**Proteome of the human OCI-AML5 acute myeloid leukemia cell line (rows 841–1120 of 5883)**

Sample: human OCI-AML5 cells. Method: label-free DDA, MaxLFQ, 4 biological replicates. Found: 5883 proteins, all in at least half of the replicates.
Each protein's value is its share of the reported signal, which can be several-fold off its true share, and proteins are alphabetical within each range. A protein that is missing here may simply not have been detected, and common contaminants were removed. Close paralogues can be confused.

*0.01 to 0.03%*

| gene | description |
| --- | --- |
| ADISSP | Adipose-secreted signaling protein |
| AFG3L2 | Mitochondrial inner membrane m-AAA protease component AFG3L2 |
| AIMP1 | Aminoacyl tRNA synthase complex-interacting multifunctional protein 1 |
| AIP | AH receptor-interacting protein |
| AKR7A2 | Aflatoxin B1 aldehyde reductase member 2 |
| ALDH9A1 | 4-trimethylaminobutyraldehyde dehydrogenase |
| ANXA4 | Annexin A4 |
| AP2A1 | AP-2 complex subunit alpha-1 |
| AP2A2 | AP-2 complex subunit alpha-2 |
| AP2B1 | AP-2 complex subunit beta |
| AP3B1 | AP-3 complex subunit beta-1 |
| ARFGEF1 | Brefeldin A-inhibited guanine nucleotide-exchange protein 1 |
| ARL8B | ADP-ribosylation factor-like protein 8B |
| ATP13A1 | Endoplasmic reticulum transmembrane helix translocase |
| ATP1B3 | Sodium/potassium-transporting ATPase subunit beta-3 |
| ATP2B4 | Plasma membrane calcium-transporting ATPase 4 |
| ATP6V1C1 | V-type proton ATPase subunit C 1 |
| ATXN10 | Ataxin-10 |
| ATXN2L | Ataxin-2-like protein |
| BAG6 | Large proline-rich protein BAG6 |
| BAZ1B | Tyrosine-protein kinase BAZ1B |
| BCCIP | BRCA2 and CDKN1A-interacting protein |
| BLMH | Bleomycin hydrolase |
| BOP1 | Ribosome biogenesis protein BOP1 |
| CARS1 | Cysteine--tRNA ligase, cytoplasmic |
| CCAR1 | Cell division cycle and apoptosis regulator protein 1 |
| CCDC124 | Coiled-coil domain-containing protein 124 |
| CD74 | HLA class II histocompatibility antigen gamma chain |
| CDK6 | Cyclin-dependent kinase 6 |
| CDV3 | Protein CDV3 homolog |
| CELF2 | CUGBP Elav-like family member 2 |
| CEP170 | Centrosomal protein of 170 kDa |
| CIAPIN1 | Anamorsin |
| CIP29 | CIP29 protein |
| CNOT1 | CCR4-NOT transcription complex subunit 1 |
| COMMD2 | COMM domain-containing protein 2 |
| COMT | Catechol O-methyltransferase |
| CORO1C | Coronin-1C |
| COX6C | Cytochrome c oxidase subunit 6C |
| CPNE3 | Copine-3 |
| CPOX | Oxygen-dependent coproporphyrinogen-III oxidase, mitochondrial |
| CPSF2 | Cleavage and polyadenylation specificity factor subunit 2 |
| CSK | Tyrosine-protein kinase CSK |
| CTBP1 | C-terminal-binding protein 1 |
| CTNNA1 | Catenin alpha-1 |
| CTSB | Cathepsin B |
| CTSD | Cathepsin D |
| CUL1 | Cullin-1 |
| CYB5R3 | NADH-cytochrome b5 reductase 3 |
| CYFIP1 | Cytoplasmic FMR1-interacting protein 1 |
| DARS2 | Aspartate--tRNA ligase, mitochondrial |
| DAZAP1 | DAZ-associated protein 1 |
| DCPS | m7GpppX diphosphatase |
| DCTN1 | Dynactin subunit 1 |
| DCTN2 | Dynactin subunit 2 |
| DCTPP1 | dCTP pyrophosphatase 1 |
| DCXR | L-xylulose reductase |
| DDT/DDTL | D-dopachrome decarboxylase |
| DDX23 | Probable ATP-dependent RNA helicase DDX23 |
| DDX24 | ATP-dependent RNA helicase DDX24 |
| DDX42 | ATP-dependent RNA helicase DDX42 |
| DEK | Protein DEK |
| DLAT | Dihydrolipoyllysine-residue acetyltransferase component of pyruvate dehydrogenase complex, mitochondrial |
| DNAJB1 | DnaJ homolog subfamily B member 1 |
| DTYMK | Thymidylate kinase |
| EBNA1BP2 | Probable rRNA-processing protein EBP2 |
| ECH1 | Delta(3,5)-Delta(2,4)-dienoyl-CoA isomerase, mitochondrial |
| ECHS1 | Enoyl-CoA hydratase, mitochondrial |
| EDC4 | Enhancer of mRNA-decapping protein 4 |
| EDF1 | Endothelial differentiation-related factor 1 |
| EIF2A | Eukaryotic translation initiation factor 2A |
| EIF3K | Eukaryotic translation initiation factor 3 subunit K |
| EIF4E | Eukaryotic translation initiation factor 4E |
| EIF5 | Eukaryotic translation initiation factor 5 |
| EIF6 | Eukaryotic translation initiation factor 6 |
| ELOB | Elongin-B |
| ELOC | Elongin-C |
| EPB41L2 | Band 4.1-like protein 2 |
| ETF1 | Eukaryotic peptide chain release factor subunit 1 |
| EWSR1 | RNA-binding protein EWS |
| FAH | Fumarylacetoacetase |
| FAM107B | Protein FAM107B |
| FAM120A | Constitutive coactivator of PPAR-gamma-like protein 1 |
| FKBP1A | Peptidyl-prolyl cis-trans isomerase FKBP1A |
| FKBP5 | Peptidyl-prolyl cis-trans isomerase FKBP5 |
| FXR1 | RNA-binding protein FXR1 |
| GALK1 | Galactokinase |
| GAPVD1 | GTPase-activating protein and VPS9 domain-containing protein 1 |
| GBE1 | 1,4-alpha-glucan-branching enzyme |
| GFM1 | Elongation factor G, mitochondrial |
| GGH | Gamma-glutamyl hydrolase |
| GLO1 | Lactoylglutathione lyase |
| GLS | Glutaminase kidney isoform, mitochondrial |
| GNB4 | Guanine nucleotide-binding protein subunit beta-4 |
| GSS | Glutathione synthetase |
| GSTK1 | Glutathione S-transferase kappa 1 |
| GTPBP4 | GTP-binding protein 4 |
| H1-10 | Histone H1.10 |
| HARS1 | Histidine--tRNA ligase, cytoplasmic |
| HAT1 | Histone acetyltransferase type B catalytic subunit |
| HDAC1 | Histone deacetylase 1 |
| HK1 | Hexokinase-1 |
| HLA-C | HLA class I histocompatibility antigen, C alpha chain |
| HSD17B11 | Estradiol 17-beta-dehydrogenase 11 |
| IDE | Insulin-degrading enzyme |
| IGF2BP1 | Insulin-like growth factor 2 mRNA-binding protein 1 |
| IGF2BP3 | Insulin-like growth factor 2 mRNA-binding protein 3 |
| IPO9 | Importin-9 |
| ITGA4 | Integrin alpha-4 |
| ITGB1 | Integrin beta-1 |
| ITPA | Inosine triphosphate pyrophosphatase |
| JPT1 | Jupiter microtubule associated homolog 1 |
| KCNAB2 | Voltage-gated potassium channel subunit beta-2 |
| KDM1A | Lysine-specific histone demethylase 1A |
| KPNA1 | Importin subunit alpha-5 |
| KPNA3 | Importin subunit alpha-4 |
| LAMP1 | Lysosome-associated membrane glycoprotein 1 |
| LASP1 | LIM and SH3 domain protein 1 |
| LGALS9 | Galectin-9 |
| LMAN1 | Protein ERGIC-53 |
| LPCAT2 | Lysophosphatidylcholine acyltransferase 2 |
| LRRC47 | Leucine-rich repeat-containing protein 47 |
| LYAR | Cell growth-regulating nucleolar protein |
| LYN | Tyrosine-protein kinase Lyn |
| MAN2C1 | Alpha-mannosidase 2C1 |
| MAPK14 | Mitogen-activated protein kinase 14 |
| MAT2B | Methionine adenosyltransferase 2 subunit beta |
| MBNL1 | Muscleblind-like protein 1 |
| MCMBP | Mini-chromosome maintenance complex-binding protein |
| MDC1 | Mediator of DNA damage checkpoint protein 1 |
| MDN1 | Midasin |
| ME2 | NAD-dependent malic enzyme, mitochondrial |
| METAP1 | Methionine aminopeptidase 1 |
| MRE11 | Double-strand break repair protein MRE11 |
| MYCBP2 | E3 ubiquitin-protein ligase MYCBP2 |
| MYO18A | Unconventional myosin-XVIIIa |
| NAMPT | Nicotinamide phosphoribosyltransferase |
| NANS | N-acetylneuraminate-9-phosphate synthase |
| NAPA | Alpha-soluble NSF attachment protein |
| NAPRT | Nicotinate phosphoribosyltransferase |
| NCAPG | Condensin complex subunit 3 |
| NCBP1 | Nuclear cap-binding protein subunit 1 |
| NCF2 | Neutrophil cytosol factor 2 |
| NEK9 | Serine/threonine-protein kinase Nek9 |
| NIBAN1 | Protein Niban 1 |
| NME1 | Nucleoside diphosphate kinase A |
| NOMO2/NOMO3 | BOS complex subunit NOMO2 |
| NSFL1C | NSFL1 cofactor p47 |
| NUDT21 | Cleavage and polyadenylation specificity factor subunit 5 |
| NUP133 | Nuclear pore complex protein Nup133 |
| NUP155 | Nuclear pore complex protein Nup155 |
| NUP214 | Nuclear pore complex protein Nup214 |
| NUTF2 | Nuclear transport factor 2 |
| OGDH | 2-oxoglutarate dehydrogenase complex component E1 |
| OGT | UDP-N-acetylglucosamine--peptide N-acetylglucosaminyltransferase 110 kDa subunit |
| OTUB1 | Ubiquitin thioesterase OTUB1 |
| OXCT1 | Succinyl-CoA:3-ketoacid coenzyme A transferase 1, mitochondrial |
| PABPC4 | Polyadenylate-binding protein 4 |
| PCMT1 | Protein-L-isoaspartate(D-aspartate) O-methyltransferase |
| PDCD5 | Programmed cell death protein 5 |
| PDHA1 | Pyruvate dehydrogenase E1 component subunit alpha, somatic form, mitochondrial |
| PDHB | Pyruvate dehydrogenase E1 component subunit beta, mitochondrial |
| PDLIM1 | PDZ and LIM domain protein 1 |
| PEPD | Xaa-Pro dipeptidase |
| PES1 | Pescadillo homolog |
| PFDN2 | Prefoldin subunit 2 |
| PFDN6 | Prefoldin subunit 6 |
| PGM1 | Phosphoglucomutase-1 |
| PLAA | Phospholipase A-2-activating protein |
| PMPCA | Mitochondrial-processing peptidase subunit alpha |
| PMPCB | Mitochondrial-processing peptidase subunit beta |
| POLD1 | DNA polymerase delta catalytic subunit |
| POLR2B | DNA-directed RNA polymerase II subunit RPB2 |
| PPID | Peptidyl-prolyl cis-trans isomerase D |
| PPP2R2A | Serine/threonine-protein phosphatase 2A 55 kDa regulatory subunit B alpha isoform |
| PPP6R1 | Serine/threonine-protein phosphatase 6 regulatory subunit 1 |
| PRDX5 | Peroxiredoxin-5, mitochondrial |
| PRMT5 | Protein arginine N-methyltransferase 5 |
| PRPF40A | Pre-mRNA-processing factor 40 homolog A |
| PRPS1 | Ribose-phosphate pyrophosphokinase 1 |
| PSAP | Prosaposin |
| PSIP1 | PC4 and SFRS1-interacting protein |
| PSMA4 | Proteasome subunit alpha type-4 |
| PSMB2 | Proteasome subunit beta type-2 |
| PSMB7 | Proteasome subunit beta type-7 |
| PSMD14 | 26S proteasome non-ATPase regulatory subunit 14 |
| PSMD4 | 26S proteasome non-ATPase regulatory subunit 4 |
| PSMD8 | 26S proteasome non-ATPase regulatory subunit 8 |
| PSME3 | Proteasome activator complex subunit 3 |
| RAB10 | Ras-related protein Rab-10 |
| RAB2A | Ras-related protein Rab-2A |
| RAB5C | Ras-related protein Rab-5C |
| RAB8A | Ras-related protein Rab-8A |
| RAC1 | Ras-related C3 botulinum toxin substrate 1 |
| RAD50 | DNA repair protein RAD50 |
| RAP1GDS1 | Rap1 GTPase-GDP dissociation stimulator 1 |
| RB1 | Retinoblastoma-associated protein |
| RBM3 | RNA-binding protein 3 |
| RBM4 | RNA-binding protein 4 |
| RBM8A | RNA-binding protein 8A |
| RCSD1 | CapZ-interacting protein |
| RPA1 | Replication protein A 70 kDa DNA-binding subunit |
| RPL38 | Large ribosomal subunit protein eL38 |
| RPS6KA1 | Ribosomal protein S6 kinase alpha-1 |
| RTN4 | Reticulon-4 |
| RTRAF | RNA transcription, translation and transport factor protein |
| S100A6 | Protein S100-A6 |
| SAP18 | Histone deacetylase complex subunit SAP18 |
| SARS1 | Serine--tRNA ligase, cytoplasmic |
| SART1 | U4/U6.U5 tri-snRNP-associated protein 1 |
| SART3 | Spliceosome associated factor 3, U4/U6 recycling protein |
| SCAMP3 | Secretory carrier-associated membrane protein 3 |
| SCP2 | Sterol carrier protein 2 |
| SCRIB | Protein scribble homolog |
| SEC23B | Protein transport protein Sec23B |
| SEC31A | Protein transport protein Sec31A |
| SEPTIN9 | Septin-9 |
| SERPINB6 | Serpin B6 |
| SF3A2 | Splicing factor 3A subunit 2 |
| SFXN1 | Sideroflexin-1 |
| SH3KBP1 | SH3 domain-containing kinase-binding protein 1 |
| SMARCA4 | SWI/SNF-related matrix-associated actin-dependent regulator of chromatin subfamily A member 4 |
| SNRNP40 | U5 small nuclear ribonucleoprotein 40 kDa protein |
| SNRPA1 | U2 small nuclear ribonucleoprotein A' |
| SNRPB2 | U2 small nuclear ribonucleoprotein B'' |
| SNRPD1 | Small nuclear ribonucleoprotein Sm D1 |
| SNRPG/SNRPGP15 | Small nuclear ribonucleoprotein G |
| SNX2 | Sorting nexin-2 |
| SNX3 | Sorting nexin-3 |
| SORD | Sorbitol dehydrogenase |
| SPART | Spartin |
| SRP54 | Signal recognition particle subunit SRP54 |
| SRP68 | Signal recognition particle subunit SRP68 |
| SRP72 | Signal recognition particle subunit SRP72 |
| SRRM1 | Serine/arginine repetitive matrix protein 1 |
| SRSF11 | Serine/arginine-rich splicing factor 11 |
| SRSF9 | Serine/arginine-rich splicing factor 9 |
| SSBP1 | Single-stranded DNA-binding protein, mitochondrial |
| SSR4 | Translocon-associated protein subunit delta |
| STAT1 | Signal transducer and activator of transcription 1-alpha/beta |
| STK26 | Serine/threonine-protein kinase 26 |
| STOML2 | Stomatin-like protein 2, mitochondrial |
| STXBP2 | Syntaxin-binding protein 2 |
| SUCLG1 | Succinate--CoA ligase [ADP/GDP-forming] subunit alpha, mitochondrial |
| SUCLG2 | Succinate--CoA ligase [GDP-forming] subunit beta, mitochondrial |
| SUGT1 | Protein SGT1 homolog |
| SUPT5H | Transcription elongation factor SPT5 |
| SYMPK | Symplekin |
| TAF15 | TATA-binding protein-associated factor 2N |
| TARDBP | TAR DNA-binding protein 43 |
| TBCB | Tubulin-folding cofactor B |
| THOC2 | THO complex subunit 2 |
| TMED10 | Transmembrane emp24 domain-containing protein 10 |
| TMOD3 | Tropomodulin-3 |
| TNPO3 | Transportin-3 |
| TOMM20 | Mitochondrial import receptor subunit TOM20 homolog |
| TPP1 | Tripeptidyl-peptidase 1 |
| TRA2B | Transformer-2 protein homolog beta |
| TRIM4 | E3 ubiquitin-protein ligase TRIM4 |
| TXNRD1 | Thioredoxin reductase 1, cytoplasmic |
| UBA6 | Ubiquitin-like modifier-activating enzyme 6 |
| UBE2D3/UBE2D2 | Ubiquitin-conjugating enzyme E2 D3 |
| UBE2M | NEDD8-conjugating enzyme Ubc12 |
| UBTF | Nucleolar transcription factor 1 |
| UBXN7 | UBX domain-containing protein 7 |
| UGGT1 | UDP-glucose:glycoprotein glucosyltransferase 1 |
| UMPS | Uridine 5'-monophosphate synthase |
| UNC45A | Protein unc-45 homolog A |
| UQCRB | Cytochrome b-c1 complex subunit 7 |
| USO1 | General vesicular transport factor p115 |
| VAT1 | Synaptic vesicle membrane protein VAT-1 homolog |
| VAV1 | Proto-oncogene vav |
| VPS13C | Intermembrane lipid transfer protein VPS13C |
| VPS29 | Vacuolar protein sorting-associated protein 29 |
| VPS4B | Vacuolar protein sorting-associated protein 4B |
| WARS1 | Tryptophan--tRNA ligase, cytoplasmic |
| WDR11 | WD repeat-containing protein 11 |
| WDR12 | Ribosome biogenesis protein WDR12 |
| XPO5 | Exportin-5 |
| YBX3 | Y-box-binding protein 3 |